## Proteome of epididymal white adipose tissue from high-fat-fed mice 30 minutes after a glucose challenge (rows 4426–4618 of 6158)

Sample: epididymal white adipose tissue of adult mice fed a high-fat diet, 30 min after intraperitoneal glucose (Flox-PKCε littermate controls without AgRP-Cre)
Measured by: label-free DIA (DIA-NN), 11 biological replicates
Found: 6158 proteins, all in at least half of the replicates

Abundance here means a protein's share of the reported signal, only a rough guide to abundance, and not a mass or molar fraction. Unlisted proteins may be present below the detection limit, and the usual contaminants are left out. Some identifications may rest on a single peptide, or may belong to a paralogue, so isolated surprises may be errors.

Rank,Gene,Protein name,Share (ppm),Found in
4426,Atp9a,Probable phospholipid-transporting ATPase IIA,12,11/11
4427,Ctdsp1,Carboxy-terminal domain RNA polymerase II polypeptide A small phosphatase 1,12,10/11
4428,Carm1,Histone-arginine methyltransferase CARM1,12,10/11
4429,Mrps18c,Small ribosomal subunit protein bS18m,12,11/11
4430,Map4k2,Mitogen-activated protein kinase kinase kinase kinase 2,12,11/11
4431,Mat1a,S-adenosylmethionine synthase isoform type-1,12,11/11
4432,Yy1,Transcriptional repressor protein YY1,12,11/11
4433,Ptprj,Receptor-type tyrosine-protein phosphatase eta,12,11/11
4434,Clip2,CAP-Gly domain-containing linker protein 2,12,11/11
4435,Lage3,EKC/KEOPS complex subunit Lage3,12,11/11
4436,Mtmr6,"Phosphatidylinositol-3,5-bisphosphate 3-phosphatase MTMR6",12,11/11
4437,Stat5b,Signal transducer and activator of transcription 5B,12,11/11
4438,Ndufaf3,NADH dehydrogenase [ubiquinone] 1 alpha subcomplex assembly factor 3,12,11/11
4439,Adal,,12,11/11
4440,Itpr1,"Inositol 1,4,5-trisphosphate-gated calcium channel ITPR1",12,11/11
4441,Selenoh,Selenoprotein H,12,8/11
4442,Cdo1,Cysteine dioxygenase type 1,12,9/11
4443,Ipo8,Importin-8,11,11/11
4444,Itpr2,"Inositol 1,4,5-trisphosphate-gated calcium channel ITPR2",11,11/11
4445,Tmem106a,Transmembrane protein 106A,11,7/11
4446,C5,Complement C5,11,11/11
4447,Nod1,Nucleotide-binding oligomerization domain-containing protein 1,11,11/11
4448,Ppp1r12b,Protein phosphatase 1 regulatory subunit 12B,11,11/11
4449,Dhx29,ATP-dependent RNA helicase DHX29,11,11/11
4450,Cstf2t,Cleavage stimulation factor subunit 2 tau variant,11,11/11
4451,Usp40,Ubiquitin carboxyl-terminal hydrolase 40,11,11/11
4452,Pxk,PX domain-containing protein kinase-like protein,11,9/11
4453,Mrpl40,Large ribosomal subunit protein mL40,11,11/11
4454,Cpsf1,Cleavage and polyadenylation specificity factor subunit 1,11,10/11
4455,Lztfl1,Leucine zipper transcription factor-like protein 1,11,11/11
4456,Nhp2,H/ACA ribonucleoprotein complex subunit 2,11,11/11
4457,Ltbr,Tumor necrosis factor receptor superfamily member 3,11,11/11
4458,Ifit2,Interferon-induced protein with tetratricopeptide repeats 2,11,9/11
4459,Rsl1d1,Ribosomal L1 domain-containing protein 1,11,11/11
4460,Aamdc,Mth938 domain-containing protein,11,11/11
4461,Vamp2,Vesicle-associated membrane protein 2,11,6/11
4462,Ampd1,AMP deaminase 1,11,8/11
4463,Mt1,Metallothionein-1,11,11/11
4464,Ak6,Adenylate kinase isoenzyme 6,11,11/11
4465,Fyco1,FYVE and coiled-coil domain-containing protein 1,11,11/11
4466,Dnajc1,DnaJ homolog subfamily C member 1,11,11/11
4467,Pbrm1,Protein polybromo-1,11,11/11
4468,Adam15,Disintegrin and metalloproteinase domain-containing protein 15,11,11/11
4469,Cdc37l1,Hsp90 co-chaperone Cdc37-like 1,11,11/11
4470,Mrps35,Small ribosomal subunit protein mS35,11,11/11
4471,Isoc2b,Isochorismatase domain-containing protein 2B,11,11/11
4472,Dapk3,Death-associated protein kinase 3,11,11/11
4473,Hdgfl2,Hepatoma-derived growth factor-related protein 2,11,11/11
4474,Ganc,Neutral alpha-glucosidase C,11,11/11
4475,Cd109,CD109 antigen,11,10/11
4476,Ergic2,Endoplasmic reticulum-Golgi intermediate compartment protein 2,11,9/11
4477,Atpaf1,ATP synthase mitochondrial F1 complex assembly factor 1,11,11/11
4478,Akap1,"A-kinase anchor protein 1, mitochondrial",11,11/11
4479,Ripor1,Rho family-interacting cell polarization regulator 1,11,11/11
4480,Polr2h,"DNA-directed RNA polymerases I, II, and III subunit RPABC3",11,11/11
4481,Piezo1,Piezo-type mechanosensitive ion channel component 1,11,11/11
4482,Mrpl4,Large ribosomal subunit protein uL4m,11,11/11
4483,Dcun1d3,DCN1-like protein 3,11,11/11
4484,Dmxl1,DmX-like protein 1,11,11/11
4485,Trappc9,Trafficking protein particle complex subunit 9,11,11/11
4486,Mbd2,Methyl-CpG-binding domain protein 2,11,11/11
4487,Ddhd1,Phospholipase DDHD1,11,11/11
4488,Myh14,Myosin-14,11,11/11
4489,Slc29a1,Equilibrative nucleoside transporter 1,11,11/11
4490,Gabpa,GA-binding protein alpha chain,11,11/11
4491,Sh2b1,SH2B adapter protein 1,11,10/11
4492,Akap9,A-kinase anchor protein 9,11,11/11
4493,Wdr73,Integrator complex assembly factor WDR73,11,11/11
4494,Rem1,GTP-binding protein REM 1,11,11/11
4495,Gnb5,Guanine nucleotide-binding protein subunit beta-5,11,11/11
4496,Ankrd31,Ankyrin repeat domain-containing protein 31,11,11/11
4497,Pgs1,"CDP-diacylglycerol--glycerol-3-phosphate 3-phosphatidyltransferase, mitochondrial",11,11/11
4498,Clasp1,CLIP-associating protein 1,11,11/11
4499,Apaf1,Apoptotic protease-activating factor 1,11,11/11
4500,Morf4l1,Mortality factor 4-like protein 1,11,10/11
4501,Yipf3,Protein YIPF3,11,11/11
4502,Mrps6,Small ribosomal subunit protein bS6m,11,11/11
4503,Rab9b,Ras-related protein Rab-9B,11,11/11
4504,Inppl1,"Phosphatidylinositol 3,4,5-trisphosphate 5-phosphatase 2",11,11/11
4505,Pygm,"Glycogen phosphorylase, muscle form",11,11/11
4506,Aox2,Aldehyde oxidase 2,11,10/11
4507,Micos10,MICOS complex subunit Mic10,11,9/11
4508,Stim2,Stromal interaction molecule 2,11,11/11
4509,Dnase1l1,Deoxyribonuclease-1-like 1,11,11/11
4510,Dipk1a,Divergent protein kinase domain 1A,11,11/11
4511,Ecscr,Endothelial cell-specific chemotaxis regulator,11,10/11
4512,Tmem131,Transmembrane protein 131,11,9/11
4513,Cadm3,Cell adhesion molecule 3,11,11/11
4514,Dnajb12,DnaJ homolog subfamily B member 12,11,11/11
4515,Zranb2,Zinc finger Ran-binding domain-containing protein 2,11,11/11
4516,Srr,Serine racemase,11,11/11
4517,Rab7b,Ras-related protein Rab-7b,11,9/11
4518,Svil,Supervillin,11,11/11
4519,Sbf1,Myotubularin-related protein 5,11,11/11
4520,Dnajb6,DnaJ homolog subfamily B member 6,11,11/11
4521,Basp1,Brain acid soluble protein 1,11,11/11
4522,Mdn1,,11,11/11
4523,Smpd4,Sphingomyelin phosphodiesterase 4,11,11/11
4524,Casc3,Protein CASC3,11,11/11
4525,Parp4,Protein mono-ADP-ribosyltransferase PARP4,11,11/11
4526,Tnk2,Activated CDC42 kinase 1,11,11/11
4527,Tsen34,tRNA-splicing endonuclease subunit Sen34,11,11/11
4528,Gbp5,Guanylate-binding protein 5,11,11/11
4529,Cutc,Copper homeostasis protein cutC homolog,11,11/11
4530,Ntmt1,N-terminal Xaa-Pro-Lys N-methyltransferase 1,11,11/11
4531,Rassf2,Ras association domain-containing protein 2,11,10/11
4532,Pla2g4a,Cytosolic phospholipase A2,11,11/11
4533,Ppp2r5e,Serine/threonine-protein phosphatase 2A 56 kDa regulatory subunit epsilon isoform,11,11/11
4534,Kctd17,,11,11/11
4535,Adck1,AarF domain-containing protein kinase 1,11,8/11
4536,Cant1,Soluble calcium-activated nucleotidase 1,11,11/11
4537,Afap1,Actin filament-associated protein 1,11,11/11
4538,Nup153,Nuclear pore complex protein Nup153,11,11/11
4539,Rpp25l,Ribonuclease P protein subunit p25-like protein,11,11/11
4540,Arhgap24,Rho GTPase-activating protein 24,11,11/11
4541,Inpp4a,Inositol polyphosphate-4-phosphatase type I A,11,11/11
4542,Foxred1,FAD-dependent oxidoreductase domain-containing protein 1,11,11/11
4543,Trip4,Activating signal cointegrator 1,11,11/11
4544,Arfgef1,Brefeldin A-inhibited guanine nucleotide-exchange protein 1,11,10/11
4545,Igkv8-24,,11,10/11
4546,Irs1,Insulin receptor substrate 1,11,11/11
4547,Fndc3a,Fibronectin type-III domain-containing protein 3A,11,11/11
4548,Mrps12,Small ribosomal subunit protein uS12m,11,11/11
4549,Prkca,Protein kinase C alpha type,11,11/11
4550,Maea,E3 ubiquitin-protein transferase MAEA,11,11/11
4551,Bloc1s3,Biogenesis of lysosome-related organelles complex 1 subunit 3,11,10/11
4552,Tle5,TLE family member 5,11,11/11
4553,Ptpn14,Tyrosine-protein phosphatase non-receptor type 14,11,10/11
4554,Btaf1,,11,9/11
4555,Wdr48,WD repeat-containing protein 48,11,11/11
4556,Gpr155,Lysosomal cholesterol signaling protein,11,7/11
4557,Clmn,Calmin,11,11/11
4558,Axl,Tyrosine-protein kinase receptor UFO,11,11/11
4559,Heca,,11,11/11
4560,Tshr,Thyrotropin receptor,11,11/11
4561,Nup107,Nuclear pore complex protein Nup107,11,11/11
4562,Tm2d3,TM2 domain-containing protein 3,11,10/11
4563,Ciao2b,Cytosolic iron-sulfur assembly component 2B,11,11/11
4564,Rrp1,Ribosomal RNA processing protein 1 homolog A,10,11/11
4565,Mbnl1,Muscleblind-like protein 1,10,11/11
4566,Dnajc16,DnaJ homolog subfamily C member 16,10,11/11
4567,Serpina7,Thyroxine-binding globulin,10,11/11
4568,Yap1,Transcriptional coactivator YAP1,10,11/11
4569,Capn5,Calpain-5,10,11/11
4570,Fibp,Acidic fibroblast growth factor intracellular-binding protein,10,10/11
4571,Nasp,Nuclear autoantigenic sperm protein,10,11/11
4572,Exosc6,Exosome complex component MTR3,10,11/11
4573,Klc2,Kinesin light chain 2,10,11/11
4574,Rps6kb2,Ribosomal protein S6 kinase beta-2,10,11/11
4575,Cbx5,Chromobox protein homolog 5,10,11/11
4576,Scrn2,Secernin-2,10,11/11
4577,Ap1g2,AP-1 complex subunit gamma-like 2,10,11/11
4578,Otud7b,OTU domain-containing protein 7B,10,11/11
4579,Thoc7,THO complex subunit 7 homolog,10,11/11
4580,Gorab,RAB6-interacting golgin,10,10/11
4581,Mtmr1,Phosphatidylinositol-3-phosphate phosphatase MTMR1,10,11/11
4582,Mcm3,DNA replication licensing factor MCM3,10,9/11
4583,Elp5,Elongator complex protein 5,10,11/11
4584,Arhgef40,Rho guanine nucleotide exchange factor 40,10,11/11
4585,Akap10,"A-kinase anchor protein 10, mitochondrial",10,11/11
4586,Trmu,Mitochondrial tRNA-specific 2-thiouridylase 1,10,10/11
4587,Lbh,Protein LBH,10,8/11
4588,Heatr5b,HEAT repeat-containing protein 5B,10,11/11
4589,Sdhaf4,"Succinate dehydrogenase assembly factor 4, mitochondrial",10,9/11
4590,Efemp2,EGF-containing fibulin-like extracellular matrix protein 2,10,11/11
4591,Fabp3,"Fatty acid-binding protein, heart",10,8/11
4592,Colec12,Collectin-12,10,11/11
4593,Abr,Active breakpoint cluster region-related protein,10,11/11
4594,Igkv5-43,,10,11/11
4595,Skiv2l,,10,11/11
4596,Iigp1,Interferon-inducible GTPase 1,10,11/11
4597,Arih2,E3 ubiquitin-protein ligase ARIH2,10,11/11
4598,Plcd3,"1-phosphatidylinositol 4,5-bisphosphate phosphodiesterase delta-3",10,10/11
4599,Csnk1g1,Casein kinase I isoform gamma-1,10,10/11
4600,Slc16a10,Monocarboxylate transporter 10,10,11/11
4601,Mrpl53,Large ribosomal subunit protein mL53,10,11/11
4602,Kbtbd11,Kelch repeat and BTB domain-containing protein 11,10,11/11
4603,Lox,Protein-lysine 6-oxidase,10,11/11
4604,Mark2,Serine/threonine-protein kinase MARK2,10,11/11
4605,Slc12a9,Solute carrier family 12 member 9,10,11/11
4606,Scyl2,SCY1-like protein 2,10,10/11
4607,Mmaa,"Methylmalonic aciduria type A homolog, mitochondrial",10,11/11
4608,Dpy19l1,Protein C-mannosyl-transferase DPY19L1,10,11/11
4609,Ppp2r5b,Serine/threonine-protein phosphatase 2A 56 kDa regulatory subunit beta isoform,10,11/11
4610,Pafah2,"Platelet-activating factor acetylhydrolase 2, cytoplasmic",10,11/11
4611,Gtpbp1,GTP-binding protein 1,10,11/11
4612,Naa40,N-alpha-acetyltransferase 40,10,10/11
4613,Lmtk2,Serine/threonine-protein kinase LMTK2,10,11/11
4614,Mtmr3,"Phosphatidylinositol-3,5-bisphosphate 3-phosphatase MTMR3",10,11/11
4615,Ces2e,Pyrethroid hydrolase Ces2e,10,11/11
4616,Prss23,Serine protease 23,10,11/11
4617,Polr2b,DNA-directed RNA polymerase II subunit RPB2,10,11/11
4618,Pdzrn3,E3 ubiquitin-protein ligase PDZRN3,10,11/11